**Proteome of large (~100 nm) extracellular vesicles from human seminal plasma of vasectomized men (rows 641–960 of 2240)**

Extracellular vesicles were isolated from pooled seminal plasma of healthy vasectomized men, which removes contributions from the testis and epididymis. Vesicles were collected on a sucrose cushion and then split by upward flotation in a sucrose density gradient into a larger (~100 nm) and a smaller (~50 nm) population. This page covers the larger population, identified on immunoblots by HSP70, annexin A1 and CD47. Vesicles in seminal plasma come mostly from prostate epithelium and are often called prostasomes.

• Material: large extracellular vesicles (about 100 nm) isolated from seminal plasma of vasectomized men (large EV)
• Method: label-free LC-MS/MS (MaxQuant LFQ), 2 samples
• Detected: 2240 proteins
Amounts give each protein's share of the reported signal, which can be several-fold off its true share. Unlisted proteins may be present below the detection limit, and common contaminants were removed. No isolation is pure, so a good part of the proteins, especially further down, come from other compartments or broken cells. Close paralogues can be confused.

| rank | gene | description | abundance (%) |
| --- | --- | --- | --- |
| 641 | COASY | Bifunctional coenzyme A synthase | 0.019 |
| 642 | RABEP1 | Rab GTPase-binding effector protein 1 | 0.019 |
| 643 | AGL | Glycogen debranching enzyme | 0.019 |
| 644 | DNM2 | Dynamin-2 | 0.019 |
| 645 | EPS8L1 | Epidermal growth factor receptor kinase substrate 8-like protein 1 | 0.019 |
| 646 | MYL12A/MYL12B | Myosin regulatory light chain 12A | 0.019 |
| 647 | TWF2 | Twinfilin-2 | 0.019 |
| 648 | TMEM30A | Cell cycle control protein 50A | 0.019 |
| 649 | RAB10 | Ras-related protein Rab-10 | 0.019 |
| 650 | PDCD10 | Programmed cell death protein 10 | 0.019 |
| 651 | STRAP | Serine-threonine kinase receptor-associated protein | 0.019 |
| 652 | GMDS | GDP-mannose 4,6 dehydratase | 0.019 |
| 653 | AAMDC | Mth938 domain-containing protein | 0.019 |
| 654 | IMPA1 | Inositol monophosphatase 1 | 0.019 |
| 655 | SYTL3 | Synaptotagmin-like protein 3 | 0.018 |
| 656 | PFDN6 | Prefoldin subunit 6 | 0.018 |
| 657 | PTPN11 | Tyrosine-protein phosphatase non-receptor type 11 | 0.018 |
| 658 | RAB35 | Ras-related protein Rab-35 | 0.018 |
| 659 | S100A10 | Protein S100-A10 | 0.018 |
| 660 | ARRB1 | Beta-arrestin-1 | 0.018 |
| 661 | PDIA3 | Protein disulfide-isomerase A3 | 0.018 |
| 662 | NT5C | 5'(3')-deoxyribonucleotidase, cytosolic type | 0.018 |
| 663 | RPS12 | Small ribosomal subunit protein eS12 | 0.018 |
| 664 | TALDO1 | Transaldolase | 0.018 |
| 665 | MEAK7 | MTOR-associated protein MEAK7 | 0.018 |
| 666 | PBDC1 | Protein PBDC1 | 0.018 |
| 667 | P2RX4 | P2X purinoceptor 4 | 0.018 |
| 668 | SYT1 | Synaptotagmin-1 | 0.018 |
| 669 | REXO2 | Oligoribonuclease, mitochondrial | 0.018 |
| 670 | CCS | Copper chaperone for superoxide dismutase | 0.018 |
| 671 | KIF21A | Kinesin-like protein KIF21A | 0.018 |
| 672 | LRRC57 | Leucine-rich repeat-containing protein 57 | 0.018 |
| 673 | PRKACB | cAMP-dependent protein kinase catalytic subunit beta | 0.018 |
| 674 | FKBP3 | Peptidyl-prolyl cis-trans isomerase FKBP3 | 0.018 |
| 675 | HS1BP3 | HCLS1-binding protein 3 | 0.018 |
| 676 | VPS37C | Vacuolar protein sorting-associated protein 37C | 0.018 |
| 677 | CAPN2 | Calpain-2 catalytic subunit | 0.018 |
| 678 | DYNC1LI2 | Cytoplasmic dynein 1 light intermediate chain 2 | 0.018 |
| 679 | CARHSP1 | Calcium-regulated heat-stable protein 1 | 0.018 |
| 680 | CTNNB1 | Catenin beta-1 | 0.017 |
| 681 | RPSA | Small ribosomal subunit protein uS2 | 0.017 |
| 682 | STK24 | Serine/threonine-protein kinase 24 | 0.017 |
| 683 | ADAM10 | Disintegrin and metalloproteinase domain-containing protein 10 | 0.017 |
| 684 | WDR7 | WD repeat-containing protein 7 | 0.017 |
| 685 | DYNC1LI1 | Cytoplasmic dynein 1 light intermediate chain 1 | 0.017 |
| 686 | G6PD | Glucose-6-phosphate 1-dehydrogenase | 0.017 |
| 687 | PPP3CA | Protein phosphatase 3 catalytic subunit alpha | 0.017 |
| 688 | CSNK2A1/CSNK2A3 | Casein kinase II subunit alpha | 0.017 |
| 689 | CRYZ | Quinone oxidoreductase | 0.017 |
| 690 | STX7 | Syntaxin-7 | 0.017 |
| 691 | SMPDL3B | Acid sphingomyelinase-like phosphodiesterase 3b | 0.017 |
| 692 | USO1 | General vesicular transport factor p115 | 0.017 |
| 693 | RAB8A | Ras-related protein Rab-8A | 0.017 |
| 694 | BAG2 | BAG family molecular chaperone regulator 2 | 0.017 |
| 695 | LYPLA2 | Acyl-protein thioesterase 2 | 0.017 |
| 696 | GNG4 | Guanine nucleotide-binding protein G(I)/G(S)/G(O) subunit gamma-4 | 0.017 |
| 697 | RPL7A | Large ribosomal subunit protein eL8 | 0.017 |
| 698 | RPS7 | Small ribosomal subunit protein eS7 | 0.017 |
| 699 | ATP6V1H | V-type proton ATPase subunit H | 0.017 |
| 700 | MT2A | Metallothionein-2 | 0.017 |
| 701 | EXOC8 | Exocyst complex component 8 | 0.017 |
| 702 | VTN | Vitronectin | 0.017 |
| 703 | CAST | Calpastatin | 0.017 |
| 704 | NT5E | 5'-nucleotidase | 0.017 |
| 705 | PSMD11 | 26S proteasome non-ATPase regulatory subunit 11 | 0.016 |
| 706 | ARPC5 | Actin-related protein 2/3 complex subunit 5 | 0.016 |
| 707 | MARCKS | Myristoylated alanine-rich C-kinase substrate | 0.016 |
| 708 | UAP1L1 | UDP-N-acetylhexosamine pyrophosphorylase-like protein 1 | 0.016 |
| 709 | STEAP4 | Metalloreductase STEAP4 | 0.016 |
| 710 | COPG1 | Coatomer subunit gamma-1 | 0.016 |
| 711 | RPL8 | Large ribosomal subunit protein uL2 | 0.016 |
| 712 | PSMD4 | 26S proteasome non-ATPase regulatory subunit 4 | 0.016 |
| 713 | LRSAM1 | E3 ubiquitin-protein ligase LRSAM1 | 0.016 |
| 714 | RPL27A | Large ribosomal subunit protein uL15 | 0.016 |
| 715 | BICDL2 | BICD family-like cargo adapter 2 | 0.016 |
| 716 | PPP3R1 | Calcineurin subunit B type 1 | 0.016 |
| 717 | RPL10 | Large ribosomal subunit protein uL16 | 0.016 |
| 718 | PMM2 | Phosphomannomutase 2 | 0.016 |
| 719 | DNAJB2 | DnaJ homolog subfamily B member 2 | 0.016 |
| 720 | NUBP2 | Cytosolic Fe-S cluster assembly factor NUBP2 | 0.016 |
| 721 | HUWE1 | E3 ubiquitin-protein ligase HUWE1 | 0.016 |
| 722 | ADI1 | Acireductone dioxygenase | 0.016 |
| 723 | RPL22 | Large ribosomal subunit protein eL22 | 0.016 |
| 724 | MT1X | Metallothionein-1X | 0.016 |
| 725 | PSMB1 | Proteasome subunit beta type-1 | 0.015 |
| 726 | RPS17 | Small ribosomal subunit protein eS17 | 0.015 |
| 727 | HOMER2 | Homer protein homolog 2 | 0.015 |
| 728 | RPL4 | Large ribosomal subunit protein uL4 | 0.015 |
| 729 | CLIC4 | Chloride intracellular channel protein 4 | 0.015 |
| 730 | IGHA1 | Immunoglobulin heavy constant alpha 1 | 0.015 |
| 731 | CCDC6 | Coiled-coil domain-containing protein 6 | 0.015 |
| 732 | UBA5 | Ubiquitin-like modifier-activating enzyme 5 | 0.015 |
| 733 | SH3BGRL2 | SH3 domain-binding glutamic acid-rich-like protein 2 | 0.015 |
| 734 | SNAP29 | Synaptosomal-associated protein 29 | 0.015 |
| 735 | TRMT112 | Multifunctional methyltransferase subunit TRM112-like protein | 0.015 |
| 736 | IDI1 | Isopentenyl-diphosphate Delta-isomerase 1 | 0.015 |
| 737 | EIF2S1 | Eukaryotic translation initiation factor 2 subunit 1 | 0.015 |
| 738 | NCKAP1 | Nck-associated protein 1 | 0.015 |
| 739 | PTPRJ | Receptor-type tyrosine-protein phosphatase eta | 0.015 |
| 740 | RDX | Radixin | 0.015 |
| 741 | TYMP | Thymidine phosphorylase | 0.015 |
| 742 | EIF6 | Eukaryotic translation initiation factor 6 | 0.015 |
| 743 | TMOD3 | Tropomodulin-3 | 0.015 |
| 744 | PTER | N-acetyltaurine hydrolase | 0.015 |
| 745 | PFDN1 | Prefoldin subunit 1 | 0.015 |
| 746 | PRXL2B | Prostamide/prostaglandin F synthase | 0.015 |
| 747 | KIF2A | Kinesin-like protein KIF2A | 0.015 |
| 748 | STXBP1 | Syntaxin-binding protein 1 | 0.014 |
| 749 | PSMD10 | 26S proteasome non-ATPase regulatory subunit 10 | 0.014 |
| 750 | RAB5A | Ras-related protein Rab-5A | 0.014 |
| 751 | TSG101 | Tumor susceptibility gene 101 protein | 0.014 |
| 752 | RPS3A | Small ribosomal subunit protein eS1 | 0.014 |
| 753 | RPS14 | Small ribosomal subunit protein uS11 | 0.014 |
| 754 | CSNK2B | Casein kinase II subunit beta | 0.014 |
| 755 | CAT | Catalase | 0.014 |
| 756 | RPL5 | Large ribosomal subunit protein uL18 | 0.014 |
| 757 | ANKFY1 | Rabankyrin-5 | 0.014 |
| 758 | SUGT1 | Protein SGT1 homolog | 0.014 |
| 759 | CRYBG3 | Very large A-kinase anchor protein | 0.014 |
| 760 | ATOX1 | Copper transport protein ATOX1 | 0.014 |
| 761 | NDRG2 | Protein NDRG2 | 0.014 |
| 762 | RPH3AL | Rab effector Noc2 | 0.014 |
| 763 | ELOB | Elongin-B | 0.014 |
| 764 | RPL17 | Large ribosomal subunit protein uL22 | 0.014 |
| 765 | EPRS1 | Bifunctional glutamate/proline--tRNA ligase | 0.014 |
| 766 | EIF2S3/EIF2S3B | Eukaryotic translation initiation factor 2 subunit 3 | 0.014 |
| 767 | FTH1 | Ferritin heavy chain | 0.014 |
| 768 | SEPTIN7 | Septin-7 | 0.014 |
| 769 | SGTA | Small glutamine-rich tetratricopeptide repeat-containing protein alpha | 0.014 |
| 770 | PSMA3 | Proteasome subunit alpha type-3 | 0.014 |
| 771 | BLVRA | Biliverdin reductase A | 0.014 |
| 772 | PGC | Gastricsin | 0.014 |
| 773 | EIF5 | Eukaryotic translation initiation factor 5 | 0.014 |
| 774 | ARF1 | ADP-ribosylation factor 1 | 0.013 |
| 775 | ARPC3 | Actin-related protein 2/3 complex subunit 3 | 0.013 |
| 776 | RIDA | 2-iminobutanoate/2-iminopropanoate deaminase | 0.013 |
| 777 | PITPNB | Phosphatidylinositol transfer protein beta isoform | 0.013 |
| 778 | ZNRF2 | E3 ubiquitin-protein ligase ZNRF2 | 0.013 |
| 779 | PHACTR4 | Phosphatase and actin regulator 4 | 0.013 |
| 780 | MSN | Moesin | 0.013 |
| 781 | FLOT2 | Flotillin-2 | 0.013 |
| 782 | CNBP | CCHC-type zinc finger nucleic acid binding protein | 0.013 |
| 783 | GBF1 | Golgi-specific brefeldin A-resistance guanine nucleotide exchange factor 1 | 0.013 |
| 784 | FYCO1 | FYVE and coiled-coil domain-containing protein 1 | 0.013 |
| 785 | SLPI | Antileukoproteinase | 0.013 |
| 786 | MUC12 | Mucin-12 | 0.013 |
| 787 | RAP1A | Ras-related protein Rap-1A | 0.013 |
| 788 | GNA11 | Guanine nucleotide-binding protein subunit alpha-11 | 0.013 |
| 789 | PTGR2 | Prostaglandin reductase 2 | 0.013 |
| 790 | CD47 | Leukocyte surface antigen CD47 | 0.013 |
| 791 | RAB3A | Ras-related protein Rab-3A | 0.013 |
| 792 | RAB23 | Ras-related protein Rab-23 | 0.013 |
| 793 | AKR1B1 | Aldo-keto reductase family 1 member B1 | 0.013 |
| 794 | SCAMP2 | Secretory carrier-associated membrane protein 2 | 0.013 |
| 795 | PRUNE2 | Protein prune homolog 2 | 0.013 |
| 796 | GSDMD | Gasdermin-D | 0.013 |
| 797 | NIT1 | Deaminated glutathione amidase | 0.013 |
| 798 | ARHGAP1 | Rho GTPase-activating protein 1 | 0.013 |
| 799 | ARPC1B | Actin related protein 2/3 complex subunit 1B | 0.013 |
| 800 | PHYHD1 | Phytanoyl-CoA dioxygenase domain-containing protein 1 | 0.013 |
| 801 | TGM2 | Protein-glutamine gamma-glutamyltransferase 2 | 0.013 |
| 802 | MRI1 | Methylthioribose-1-phosphate isomerase | 0.013 |
| 803 | PPME1 | Protein phosphatase methylesterase 1 | 0.012 |
| 804 | MAPK3 | Mitogen-activated protein kinase 3 | 0.012 |
| 805 | CPNE4 | Copine-4 | 0.012 |
| 806 | PSMD9 | 26S proteasome non-ATPase regulatory subunit 9 | 0.012 |
| 807 | CDC42SE2 | CDC42 small effector protein 2 | 0.012 |
| 808 | EIF3D | Eukaryotic translation initiation factor 3 subunit D | 0.012 |
| 809 | NHLRC2 | NHL repeat-containing protein 2 | 0.012 |
| 810 | FNBP1L | Formin-binding protein 1-like | 0.012 |
| 811 | PSMB7 | Proteasome subunit beta type-7 | 0.012 |
| 812 | ARPC4 | Actin-related protein 2/3 complex subunit 4 | 0.012 |
| 813 | BIN1 | Myc box-dependent-interacting protein 1 | 0.012 |
| 814 | PRKAA1 | 5'-AMP-activated protein kinase catalytic subunit alpha-1 | 0.012 |
| 815 | PPP5C | Serine/threonine-protein phosphatase 5 | 0.012 |
| 816 | VPS37B | Vacuolar protein sorting-associated protein 37B | 0.012 |
| 817 | PPM1B | Protein phosphatase 1B | 0.012 |
| 818 | HDDC2 | 5'-deoxynucleotidase HDDC2 | 0.012 |
| 819 | EEF1B2 | Elongation factor 1-beta | 0.012 |
| 820 | FLII | Protein flightless-1 homolog | 0.012 |
| 821 | GPRC5B | G-protein coupled receptor family C group 5 member B | 0.012 |
| 822 | SYAP1 | Synapse-associated protein 1 | 0.012 |
| 823 | GALM | Galactose mutarotase | 0.012 |
| 824 | SYTL2 | Synaptotagmin-like protein 2 | 0.012 |
| 825 | CD81 |  | 0.012 |
| 826 | DDX1 | ATP-dependent RNA helicase DDX1 | 0.012 |
| 827 | PSMB4 | Proteasome subunit beta type-4 | 0.012 |
| 828 | TBCB | Tubulin-folding cofactor B | 0.012 |
| 829 | PGM2 | Phosphopentomutase | 0.012 |
| 830 | RPS4X | Small ribosomal subunit protein eS4, X isoform | 0.012 |
| 831 | RNASE4 | Ribonuclease 4 | 0.012 |
| 832 | AFDN | Afadin | 0.011 |
| 833 | SETD7 | Histone-lysine N-methyltransferase SETD7 | 0.011 |
| 834 | EIF3I | Eukaryotic translation initiation factor 3 subunit I | 0.011 |
| 835 | EXOC1 | Exocyst complex component 1 | 0.011 |
| 836 | PFDN5 | Prefoldin subunit 5 | 0.011 |
| 837 | AP1B1 | AP-1 complex subunit beta-1 | 0.011 |
| 838 | MTHFS | 5-formyltetrahydrofolate cyclo-ligase | 0.011 |
| 839 | LAMTOR2 | Ragulator complex protein LAMTOR2 | 0.011 |
| 840 | AIMP1 | Aminoacyl tRNA synthase complex-interacting multifunctional protein 1 | 0.011 |
| 841 | ACOT1/ACOT2 | Acyl-coenzyme A thioesterase 1 | 0.011 |
| 842 | ARPC2 | Actin-related protein 2/3 complex subunit 2 | 0.011 |
| 843 | THAP4 | Peroxynitrite isomerase THAP4 | 0.011 |
| 844 | DENR | Density-regulated protein | 0.011 |
| 845 | IMPDH2 | Inosine-5'-monophosphate dehydrogenase 2 | 0.011 |
| 846 | DYNLL2 | Dynein light chain 2, cytoplasmic | 0.011 |
| 847 | RPL21 | Large ribosomal subunit protein eL21 | 0.011 |
| 848 | RPL3 | Large ribosomal subunit protein uL3 | 0.011 |
| 849 | CASP7 | Caspase-7 | 0.011 |
| 850 | HDHD2 | Haloacid dehalogenase-like hydrolase domain-containing protein 2 | 0.011 |
| 851 | LIMS1/LIMS2 | LIM and senescent cell antigen-like-containing domain protein 1 | 0.011 |
| 852 | GNAQ | Guanine nucleotide-binding protein G(q) subunit alpha | 0.011 |
| 853 | MPDZ | Multiple PDZ domain protein | 0.011 |
| 854 | RHOB | Rho-related GTP-binding protein RhoB | 0.011 |
| 855 | UFM1 | Ubiquitin-fold modifier 1 | 0.011 |
| 856 | MVB12A | Multivesicular body subunit 12A | 0.011 |
| 857 | LGMN | Legumain | 0.011 |
| 858 | AOX1 | Aldehyde oxidase | 0.011 |
| 859 | VPS35 | Vacuolar protein sorting-associated protein 35 | 0.011 |
| 860 | NUDT2 | Bis(5'-nucleosyl)-tetraphosphatase [asymmetrical] | 0.011 |
| 861 | DPYS | Dihydropyrimidinase | 0.011 |
| 862 | RPS26/RPS26P11 | Small ribosomal subunit protein eS26 | 0.011 |
| 863 | GNG5 | Guanine nucleotide-binding protein G(I)/G(S)/G(O) subunit gamma-5 | 0.01 |
| 864 | RP2 | Protein XRP2 | 0.01 |
| 865 | GBE1 | 1,4-alpha-glucan-branching enzyme | 0.01 |
| 866 | SPINT2 | Kunitz-type protease inhibitor 2 | 0.01 |
| 867 | GAMT | Guanidinoacetate N-methyltransferase | 0.01 |
| 868 | SPON2 | Spondin-2 | 0.01 |
| 869 | SH3GLB1 | Endophilin-B1 | 0.01 |
| 870 | BAX | Apoptosis regulator BAX | 0.01 |
| 871 | TPM2 | Tropomyosin beta chain | 0.01 |
| 872 | RAB11FIP1 | Rab11 family-interacting protein 1 | 0.01 |
| 873 | SEC13 | Protein SEC13 homolog | 0.01 |
| 874 | NAXD | ATP-dependent (S)-NAD(P)H-hydrate dehydratase | 0.01 |
| 875 | NUDCD2 | NudC domain-containing protein 2 | 0.01 |
| 876 | LAMB2 | Laminin subunit beta-2 | 0.01 |
| 877 | PLPBP | Pyridoxal phosphate homeostasis protein | 0.01 |
| 878 | NUDT5 | ADP-sugar pyrophosphatase | 0.01 |
| 879 | EXOC4 | Exocyst complex component 4 | 0.01 |
| 880 | ATG3 | Ubiquitin-like-conjugating enzyme ATG3 | 0.01 |
| 881 | PDCD4 | Programmed cell death protein 4 | 0.01 |
| 882 | RPL12 | Large ribosomal subunit protein uL11 | 0.01 |
| 883 | ARPC1A | Actin-related protein 2/3 complex subunit 1A | 0.01 |
| 884 | STAM2 | Signal transducing adapter molecule 2 | 0.01 |
| 885 | PSMB2 | Proteasome subunit beta type-2 | 0.01 |
| 886 | PA2G4 | Proliferation-associated protein 2G4 | 0.0099 |
| 887 | PSMD6 | 26S proteasome non-ATPase regulatory subunit 6 | 0.0099 |
| 888 | SKP1 | S-phase kinase-associated protein 1 | 0.0099 |
| 889 | PSMA4 | Proteasome subunit alpha type-4 | 0.0099 |
| 890 | CSDE1 | Cold shock domain-containing protein E1 | 0.0099 |
| 891 | UAP1 | UDP-N-acetylhexosamine pyrophosphorylase | 0.0099 |
| 892 | CD81 | CD81 antigen | 0.0098 |
| 893 | PPP1R12A | Protein phosphatase 1 regulatory subunit 12A | 0.0098 |
| 894 | TNKS1BP1 | 182 kDa tankyrase-1-binding protein | 0.0098 |
| 895 | RAB25 | Ras-related protein Rab-25 | 0.0097 |
| 896 | RPL14 | Large ribosomal subunit protein eL14 | 0.0097 |
| 897 | CAMK1 | Calcium/calmodulin-dependent protein kinase type 1 | 0.0097 |
| 898 | SPTAN1 | Spectrin alpha chain, non-erythrocytic 1 | 0.0097 |
| 899 | RPL24 | Large ribosomal subunit protein eL24 | 0.0097 |
| 900 | ILK | Scaffold protein ILK | 0.0096 |
| 901 | RPL32 | Large ribosomal subunit protein eL32 | 0.0096 |
| 902 | MCTS1/MCTS2 | Malignant T-cell-amplified sequence 1 | 0.0096 |
| 903 | UBE2M | NEDD8-conjugating enzyme Ubc12 | 0.0096 |
| 904 | C12orf57 | Protein C10 | 0.0096 |
| 905 | PRPS1 | Ribose-phosphate pyrophosphokinase 1 | 0.0096 |
| 906 | RPL35 | Large ribosomal subunit protein uL29 | 0.0096 |
| 907 | AK1 | Adenylate kinase isoenzyme 1 | 0.0095 |
| 908 | CRK | Adapter molecule crk | 0.0095 |
| 909 | RPL28 | Large ribosomal subunit protein eL28 | 0.0095 |
| 910 | THOP1 | Thimet oligopeptidase | 0.0095 |
| 911 | TPP1 | Tripeptidyl-peptidase 1 | 0.0094 |
| 912 | DDX3X | ATP-dependent RNA helicase DDX3X | 0.0094 |
| 913 | PPCS | Phosphopantothenate--cysteine ligase | 0.0094 |
| 914 | WASHC3 | WASH complex subunit 3 | 0.0094 |
| 915 | NUCB2 | Nucleobindin-2 | 0.0093 |
| 916 | PPP1R11 | E3 ubiquitin-protein ligase PPP1R11 | 0.0093 |
| 917 | DNAJC5 | DnaJ homolog subfamily C member 5 | 0.0093 |
| 918 | HARS1 | Histidine--tRNA ligase, cytoplasmic | 0.0092 |
| 919 | ANKIB1 | Ankyrin repeat and IBR domain-containing protein 1 | 0.0092 |
| 920 | HSP90AB2P | Putative heat shock protein HSP 90-beta 2 | 0.0092 |
| 921 | LYPLAL1 | Lysophospholipase-like protein 1 | 0.0091 |
| 922 | RPS5 | Small ribosomal subunit protein uS7 | 0.0091 |
| 923 | LXN | Latexin | 0.0091 |
| 924 | COPB2 | Coatomer subunit beta' | 0.0091 |
| 925 | NUDT9 | ADP-ribose pyrophosphatase, mitochondrial | 0.0091 |
| 926 | RPE/RPEL1 | Ribulose-phosphate 3-epimerase | 0.009 |
| 927 | RPS18 | Small ribosomal subunit protein uS13 | 0.009 |
| 928 | RUVBL2 | RuvB-like 2 | 0.009 |
| 929 | PSMD2 | 26S proteasome non-ATPase regulatory subunit 2 | 0.009 |
| 930 | CPNE1 | Copine-1 | 0.009 |
| 931 | KIAA1671 | Uncharacterized protein KIAA1671 | 0.009 |
| 932 | TNFSF10 | Tumor necrosis factor ligand superfamily member 10 | 0.009 |
| 933 | PAK4 | Serine/threonine-protein kinase PAK 4 | 0.0089 |
| 934 | MAP2K4 | Dual specificity mitogen-activated protein kinase kinase 4 | 0.0089 |
| 935 | SPINK2 | Serine protease inhibitor Kazal-type 2 | 0.0089 |
| 936 | PFAS | Phosphoribosylformylglycinamidine synthase | 0.0089 |
| 937 | PSMB8 | Proteasome subunit beta type-8 | 0.0089 |
| 938 | CTNNA1 | Catenin alpha-1 | 0.0089 |
| 939 | COPB1 | Coatomer subunit beta | 0.0089 |
| 940 | UBQLN1 | Ubiquilin-1 | 0.0088 |
| 941 | RAB8B | Ras-related protein Rab-8B | 0.0088 |
| 942 | ENOSF1 | Mitochondrial enolase superfamily member 1 | 0.0088 |
| 943 | IFT27 | Intraflagellar transport protein 27 homolog | 0.0088 |
| 944 | CZIB | CXXC motif containing zinc binding protein | 0.0088 |
| 945 | AKT1 | RAC-alpha serine/threonine-protein kinase | 0.0087 |
| 946 | RHPN2/RHPN2P1 | Rhophilin-2 | 0.0087 |
| 947 | SGSM3 | Small G protein signaling modulator 3 | 0.0087 |
| 948 | QARS1 | Glutamine--tRNA ligase | 0.0086 |
| 949 | PXN | Paxillin | 0.0086 |
| 950 | OCRL | Inositol polyphosphate 5-phosphatase OCRL | 0.0086 |
| 951 | ADGRG2 | Adhesion G-protein coupled receptor G2 | 0.0086 |
| 952 | SLC30A4 | Probable proton-coupled zinc antiporter SLC30A4 | 0.0086 |
| 953 | MVK | Mevalonate kinase | 0.0086 |
| 954 | ATG16L1 | Autophagy-related protein 16-1 | 0.0085 |
| 955 | NT5C2 | Cytosolic purine 5'-nucleotidase | 0.0085 |
| 956 | GNPNAT1 | Glucosamine 6-phosphate N-acetyltransferase | 0.0085 |
| 957 | DCTN3 | Dynactin subunit 3 | 0.0085 |
| 958 | PSMD13 | 26S proteasome non-ATPase regulatory subunit 13 | 0.0085 |
| 959 | PATE1 | Prostate and testis expressed protein 1 | 0.0085 |
| 960 | ZDHHC20 | Palmitoyltransferase ZDHHC20 | 0.0084 |